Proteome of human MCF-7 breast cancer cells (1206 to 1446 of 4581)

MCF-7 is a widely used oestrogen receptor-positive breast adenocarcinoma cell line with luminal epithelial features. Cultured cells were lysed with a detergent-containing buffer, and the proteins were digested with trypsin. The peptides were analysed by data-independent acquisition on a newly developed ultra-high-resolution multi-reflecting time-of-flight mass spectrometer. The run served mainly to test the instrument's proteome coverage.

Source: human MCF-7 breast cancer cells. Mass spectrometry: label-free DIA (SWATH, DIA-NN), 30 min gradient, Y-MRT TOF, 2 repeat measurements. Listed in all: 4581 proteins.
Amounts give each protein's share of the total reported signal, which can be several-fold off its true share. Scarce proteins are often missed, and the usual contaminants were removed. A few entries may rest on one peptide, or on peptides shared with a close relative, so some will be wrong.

1206. NDUFS8 NADH dehydrogenase [ubiquinone] iron-sulfur protein 8, mitochondrial	130 ppm
1207. HEXB Beta-hexosaminidase subunit beta	130 ppm
1208. PLD3 5'-3' exonuclease PLD3	130 ppm
1209. ABCF2 ATP-binding cassette sub-family F member 2	130 ppm
1210. ACTR1A Alpha-centractin	130 ppm
1211. ACTL6A Actin-like protein 6A	130 ppm
1212. RAD50 DNA repair protein RAD50	130 ppm
1213. CSRP1 Cysteine and glycine-rich protein 1	130 ppm
1214. DLST Dihydrolipoyllysine-residue succinyltransferase component of 2-oxoglutarate dehydrogenase complex, mitochondrial	130 ppm
1215. SPTAN1 Spectrin alpha chain, non-erythrocytic 1	130 ppm
1216. GNS N-acetylglucosamine-6-sulfatase	130 ppm
1217. PAPSS1 Bifunctional 3'-phosphoadenosine 5'-phosphosulfate synthase 1	130 ppm
1218. TM9SF2 Transmembrane 9 superfamily member 2	130 ppm
1219. VASP Vasodilator-stimulated phosphoprotein	130 ppm
1220. CYRIB CYFIP-related Rac1 interactor B	130 ppm
1221. TBL3 Transducin beta-like protein 3	130 ppm
1222. SCFD1 Sec1 family domain-containing protein 1	130 ppm
1223. CLUH Clustered mitochondria protein homolog	130 ppm
1224. ASAH1 Acid ceramidase	130 ppm
1225. CSTF2 Cleavage stimulation factor subunit 2	130 ppm
1226. VMA21 Vacuolar ATPase assembly integral membrane protein VMA21	130 ppm
1227. PSAT1 Phosphoserine aminotransferase	130 ppm
1228. RABIF Guanine nucleotide exchange factor MSS4	130 ppm
1229. DBN1 Drebrin	130 ppm
1230. RAB1A Ras-related protein Rab-1A	130 ppm
1231. PFAS Phosphoribosylformylglycinamidine synthase	130 ppm
1232. DTYMK Thymidylate kinase	130 ppm
1233. PPP3CA Protein phosphatase 3 catalytic subunit alpha	130 ppm
1234. FLOT1 Flotillin-1	130 ppm
1235. PODXL Podocalyxin	130 ppm
1236. DNM2 Dynamin-2	130 ppm
1237. PPID Peptidyl-prolyl cis-trans isomerase D	130 ppm
1238. ATAD3A ATPase family AAA domain-containing protein 3A	120 ppm
1239. YTHDC2 3'-5' RNA helicase YTHDC2	120 ppm
1240. NSDHL Sterol-4-alpha-carboxylate 3-dehydrogenase, decarboxylating	120 ppm
1241. NOL11 Nucleolar protein 11	120 ppm
1242. MRPL45 Large ribosomal subunit protein mL45	120 ppm
1243. HIBADH 3-hydroxyisobutyrate dehydrogenase, mitochondrial	120 ppm
1244. CYFIP1 Cytoplasmic FMR1-interacting protein 1	120 ppm
1245. SMU1 WD40 repeat-containing protein SMU1	120 ppm
1246. MRPL15 Large ribosomal subunit protein uL15m	120 ppm
1247. GPS1 COP9 signalosome complex subunit 1	120 ppm
1248. NAT1 Arylamine N-acetyltransferase 1	120 ppm
1249. HMOX2 Heme oxygenase 2	120 ppm
1250. CMBL Carboxymethylenebutenolidase homolog	120 ppm
1251. SGTA Small glutamine-rich tetratricopeptide repeat-containing protein alpha	120 ppm
1252. CBS Cystathionine beta-synthase	120 ppm
1253. NDUFAB1 Acyl carrier protein, mitochondrial	120 ppm
1254. SMC3 Structural maintenance of chromosomes protein 3	120 ppm
1255. HTATSF1 17S U2 SnRNP complex component HTATSF1	120 ppm
1256. PTCD3 Small ribosomal subunit protein mS39	120 ppm
1257. MACROH2A2 Core histone macro-H2A.2	120 ppm
1258. PMPCA Mitochondrial-processing peptidase subunit alpha	120 ppm
1259. HINT1 Adenosine 5'-monophosphoramidase HINT1	120 ppm
1260. PCYOX1 Prenylcysteine oxidase 1	120 ppm
1261. CEBPZ CCAAT/enhancer-binding protein zeta	120 ppm
1262. MCCC1 Methylcrotonoyl-CoA carboxylase subunit alpha, mitochondrial	120 ppm
1263. UBE2E1/UBE2E3/UBE2E2 Ubiquitin-conjugating enzyme E2 E1	120 ppm
1264. NMT1 Glycylpeptide N-tetradecanoyltransferase 1	120 ppm
1265. HEATR1 HEAT repeat-containing protein 1	120 ppm
1266. NSFL1C NSFL1 cofactor p47	120 ppm
1267. TPD52L1 Tumor protein D53	120 ppm
1268. EIF4E Eukaryotic translation initiation factor 4E	120 ppm
1269. ENTPD2 Ectonucleoside triphosphate diphosphohydrolase 2	120 ppm
1270. RPA2 Replication protein A 32 kDa subunit	120 ppm
1271. ACO1 Cytoplasmic aconitate hydratase	120 ppm
1272. UMPS Uridine 5'-monophosphate synthase	120 ppm
1273. GDI1 Rab GDP dissociation inhibitor alpha	120 ppm
1274. PPIG Peptidyl-prolyl cis-trans isomerase G	120 ppm
1275. RPL37A Large ribosomal subunit protein eL43	120 ppm
1276. RALY RNA-binding protein Raly	120 ppm
1277. FAM136A Protein FAM136A	120 ppm
1278. GAMT Guanidinoacetate N-methyltransferase	120 ppm
1279. RHOT2 Mitochondrial Rho GTPase 2	120 ppm
1280. ABCF3 ATP-binding cassette sub-family F member 3	120 ppm
1281. PFDN6 Prefoldin subunit 6	120 ppm
1282. CD47 Leukocyte surface antigen CD47	120 ppm
1283. LASP1 LIM and SH3 domain protein 1	120 ppm
1284. ACTR1B Beta-centractin	120 ppm
1285. MYOF Myoferlin	120 ppm
1286. SNRPC U1 small nuclear ribonucleoprotein C	120 ppm
1287. ARHGEF1 Rho guanine nucleotide exchange factor 1	120 ppm
1288. IMPDH1 Inosine-5'-monophosphate dehydrogenase 1	120 ppm
1289. ELAPOR1 Endosome/lysosome-associated apoptosis and autophagy regulator 1	120 ppm
1290. PDXK Pyridoxal kinase	120 ppm
1291. CFL2 Cofilin-2	120 ppm
1292. PFDN1 Prefoldin subunit 1	120 ppm
1293. F11R Junctional adhesion molecule A	120 ppm
1294. RO60 RNA-binding protein RO60	120 ppm
1295. UBR5 E3 ubiquitin-protein ligase UBR5	120 ppm
1296. RCL1 RNA 3'-terminal phosphate cyclase-like protein	120 ppm
1297. ASCC3 Activating signal cointegrator 1 complex subunit 3	120 ppm
1298. SEPTIN7 Septin-7	120 ppm
1299. OXSR1 Serine/threonine-protein kinase OSR1	120 ppm
1300. PDCD10 Programmed cell death protein 10	120 ppm
1301. GRWD1 Glutamate-rich WD repeat-containing protein 1	120 ppm
1302. CDK9 Cyclin-dependent kinase 9	120 ppm
1303. CLPX ATP-dependent clpX-like chaperone, mitochondrial	120 ppm
1304. PNN Pinin	120 ppm
1305. ALDH4A1 Delta-1-pyrroline-5-carboxylate dehydrogenase, mitochondrial	120 ppm
1306. SON Protein SON	120 ppm
1307. EIF1AX Eukaryotic translation initiation factor 1A, X-chromosomal	120 ppm
1308. SMARCA4 SWI/SNF-related matrix-associated actin-dependent regulator of chromatin subfamily A member 4	120 ppm
1309. MRPL17 Large ribosomal subunit protein bL17m	120 ppm
1310. FDXR NADPH:adrenodoxin oxidoreductase, mitochondrial	120 ppm
1311. CHMP1A Charged multivesicular body protein 1a	120 ppm
1312. NHP2 H/ACA ribonucleoprotein complex subunit 2	120 ppm
1313. RPRD1A Regulation of nuclear pre-mRNA domain-containing protein 1A	120 ppm
1314. RBM17 Splicing factor 45	120 ppm
1315. MRPS27 Small ribosomal subunit protein mS27	120 ppm
1316. HSPA4L Heat shock 70 kDa protein 4L	120 ppm
1317. NDUFV1 NADH dehydrogenase [ubiquinone] flavoprotein 1, mitochondrial	110 ppm
1318. METAP1 Methionine aminopeptidase 1	110 ppm
1319. LLPH Protein LLP homolog	110 ppm
1320. COX7A2L Cytochrome c oxidase subunit 7A2-like, mitochondrial	110 ppm
1321. SF3A2 Splicing factor 3A subunit 2	110 ppm
1322. UQCRH Cytochrome b-c1 complex subunit 6, mitochondrial	110 ppm
1323. NRDC Nardilysin	110 ppm
1324. NIP7 60S ribosome subunit biogenesis protein NIP7 homolog	110 ppm
1325. RAD21 Double-strand-break repair protein rad21 homolog	110 ppm
1326. FTSJ3 pre-rRNA 2'-O-ribose RNA methyltransferase FTSJ3	110 ppm
1327. DPY30 Protein dpy-30 homolog	110 ppm
1328. SPNS1 Protein spinster homolog 1	110 ppm
1329. SSH3 Protein phosphatase Slingshot homolog 3	110 ppm
1330. ATP5MJ ATP synthase F(0) complex subunit j, mitochondrial	110 ppm
1331. STXBP3 Syntaxin-binding protein 3	110 ppm
1332. PAK4 Serine/threonine-protein kinase PAK 4	110 ppm
1333. GLG1 Golgi apparatus protein 1	110 ppm
1334. XPO7 Exportin-7	110 ppm
1335. CHCHD3 MICOS complex subunit MIC19	110 ppm
1336. KLC1 Kinesin light chain 1	110 ppm
1337. ACY1 Aminoacylase-1	110 ppm
1338. SEC23A Protein transport protein Sec23A	110 ppm
1339. RANBP6 Ran-binding protein 6	110 ppm
1340. MAD2L1 Mitotic spindle assembly checkpoint protein MAD2A	110 ppm
1341. CRIP2 Cysteine-rich protein 2	110 ppm
1342. UBA6 Ubiquitin-like modifier-activating enzyme 6	110 ppm
1343. PRPF31 U4/U6 small nuclear ribonucleoprotein Prp31	110 ppm
1344. FDFT1 Squalene synthase	110 ppm
1345. PCBP3 Poly(rC)-binding protein 3	110 ppm
1346. PPAN Suppressor of SWI4 1 homolog	110 ppm
1347. TTLL12 Tubulin--tyrosine ligase-like protein 12	110 ppm
1348. SF3B6 Splicing factor 3B subunit 6	110 ppm
1349. YME1L1 ATP-dependent zinc metalloprotease YME1L1	110 ppm
1350. LSM4 U6 snRNA-associated Sm-like protein LSm4	110 ppm
1351. VAT1 Synaptic vesicle membrane protein VAT-1 homolog	110 ppm
1352. ARL1 ADP-ribosylation factor-like protein 1	110 ppm
1353. VPS25 Vacuolar protein-sorting-associated protein 25	110 ppm
1354. PTGR2 Prostaglandin reductase 2	110 ppm
1355. DYNLRB1 Dynein light chain roadblock-type 1	110 ppm
1356. CLTB Clathrin light chain B	110 ppm
1357. PDF Peptide deformylase, mitochondrial	110 ppm
1358. GNA11 Guanine nucleotide-binding protein subunit alpha-11	110 ppm
1359. IVD Isovaleryl-CoA dehydrogenase, mitochondrial	110 ppm
1360. SRRT Serrate RNA effector molecule homolog	110 ppm
1361. SUCLA2 Succinate--CoA ligase [ADP-forming] subunit beta, mitochondrial	110 ppm
1362. MRPS25 Small ribosomal subunit protein mS25	110 ppm
1363. GLB1 Beta-galactosidase	110 ppm
1364. MARS2 Methionine--tRNA ligase, mitochondrial	110 ppm
1365. PKP3 Plakophilin-3	110 ppm
1366. YTHDF3 YTH domain-containing family protein 3	110 ppm
1367. MRPL41 Large ribosomal subunit protein mL41	110 ppm
1368. PTPN1 Tyrosine-protein phosphatase non-receptor type 1	110 ppm
1369. CSNK2A1 Casein kinase II subunit alpha	110 ppm
1370. CD2BP2 CD2 antigen cytoplasmic tail-binding protein 2	110 ppm
1371. ACTN1 Alpha-actinin-1	110 ppm
1372. PPP2R2A Serine/threonine-protein phosphatase 2A 55 kDa regulatory subunit B alpha isoform	110 ppm
1373. CDC73 Parafibromin	110 ppm
1374. COASY Bifunctional coenzyme A synthase	110 ppm
1375. GNL1 Guanine nucleotide-binding protein-like 1	110 ppm
1376. SLC44A2 Choline transporter-like protein 2	110 ppm
1377. PURA Transcriptional activator protein Pur-alpha	110 ppm
1378. SBDS Ribosome maturation protein SBDS	110 ppm
1379. RBBP5 Retinoblastoma-binding protein 5	110 ppm
1380. WDR5 WD repeat-containing protein 5	110 ppm
1381. CTPS2 CTP synthase 2	110 ppm
1382. GNAI3 Guanine nucleotide-binding protein G(i) subunit alpha-3	110 ppm
1383. PCYT1A Choline-phosphate cytidylyltransferase A	110 ppm
1384. HSPA14 Heat shock 70 kDa protein 14	110 ppm
1385. MYH14 Myosin-14	110 ppm
1386. USP39 Ubiquitin carboxyl-terminal hydrolase 39	110 ppm
1387. HMGA1 High mobility group protein HMG-I/HMG-Y	110 ppm
1388. SMC2 Structural maintenance of chromosomes protein 2	110 ppm
1389. COX5B Cytochrome c oxidase subunit 5B, mitochondrial	110 ppm
1390. POLR2A DNA-directed RNA polymerase II subunit RPB1	110 ppm
1391. SCO1 Protein SCO1 homolog, mitochondrial	110 ppm
1392. PFDN5 Prefoldin subunit 5	110 ppm
1393. TK1 Thymidine kinase, cytosolic	110 ppm
1394. SORD Sorbitol dehydrogenase	110 ppm
1395. PRKACA cAMP-dependent protein kinase catalytic subunit alpha	110 ppm
1396. GCLC Glutamate--cysteine ligase catalytic subunit	110 ppm
1397. ITPR3 Inositol 1,4,5-trisphosphate-gated calcium channel ITPR3	110 ppm
1398. MRPL4 Large ribosomal subunit protein uL4m	110 ppm
1399. SMARCC1 SWI/SNF complex subunit SMARCC1	110 ppm
1400. SRPRB Signal recognition particle receptor subunit beta	110 ppm
1401. PHPT1 14 kDa phosphohistidine phosphatase	110 ppm
1402. TRA2A Transformer-2 protein homolog alpha	110 ppm
1403. KDM1A Lysine-specific histone demethylase 1A	110 ppm
1404. VPS29 Vacuolar protein sorting-associated protein 29	110 ppm
1405. IRF2BPL Probable E3 ubiquitin-protein ligase IRF2BPL	110 ppm
1406. NPM3 Nucleoplasmin-3	110 ppm
1407. LEMD2 LEM domain-containing protein 2	110 ppm
1408. THOP1 Thimet oligopeptidase	110 ppm
1409. POLR1C DNA-directed RNA polymerases I and III subunit RPAC1	110 ppm
1410. ECPAS Proteasome adapter and scaffold protein ECM29	110 ppm
1411. PPIC Peptidyl-prolyl cis-trans isomerase C	110 ppm
1412. HEXA Beta-hexosaminidase subunit alpha	110 ppm
1413. DPM1 Dolichol-phosphate mannosyltransferase subunit 1	110 ppm
1414. ACAT2 Acetyl-CoA acetyltransferase, cytosolic	110 ppm
1415. GATA3 Trans-acting T-cell-specific transcription factor GATA-3	110 ppm
1416. CAT Catalase	110 ppm
1417. IRGQ Immunity-related GTPase family Q protein	110 ppm
1418. PSMG2 Proteasome assembly chaperone 2	110 ppm
1419. LUC7L3 Luc7-like protein 3	110 ppm
1420. MAT2B Methionine adenosyltransferase 2 subunit beta	110 ppm
1421. DNM1L Dynamin-1-like protein	110 ppm
1422. COPS4 COP9 signalosome complex subunit 4	110 ppm
1423. SRP54 Signal recognition particle subunit SRP54	110 ppm
1424. SLC25A24 Mitochondrial adenyl nucleotide antiporter SLC25A24	110 ppm
1425. PUS1 Pseudouridylate synthase 1 homolog	110 ppm
1426. TBRG4 FAST kinase domain-containing protein 4	110 ppm
1427. GMPPB Mannose-1-phosphate guanylyltransferase catalytic subunit beta	110 ppm
1428. MRPL34 Large ribosomal subunit protein bL34m	110 ppm
1429. MUC1 Mucin-1	110 ppm
1430. MBD3 Methyl-CpG-binding domain protein 3	110 ppm
1431. DNAJC19 Mitochondrial import inner membrane translocase subunit TIM14	110 ppm
1432. SEC24B Protein transport protein Sec24B	110 ppm
1433. PSMG1 Proteasome assembly chaperone 1	110 ppm
1434. UNC45A Protein unc-45 homolog A	110 ppm
1435. MTREX Exosome RNA helicase MTR4	110 ppm
1436. RBM28 RNA-binding protein 28	110 ppm
1437. NUP93 Nuclear pore complex protein Nup93	110 ppm
1438. NDUFA10 NADH dehydrogenase [ubiquinone] 1 alpha subcomplex subunit 10, mitochondrial	110 ppm
1439. SAFB2 Scaffold attachment factor B2	110 ppm
1440. PSMD8 26S proteasome non-ATPase regulatory subunit 8	110 ppm
1441. ACAA1 3-ketoacyl-CoA thiolase, peroxisomal	110 ppm
1442. EMC1 ER membrane protein complex subunit 1	100 ppm
1443. CORO1C Coronin-1C	100 ppm
1444. IST1 IST1 homolog	100 ppm
1445. PC Pyruvate carboxylase, mitochondrial	100 ppm
1446. OCIAD1 OCIA domain-containing protein 1	100 ppm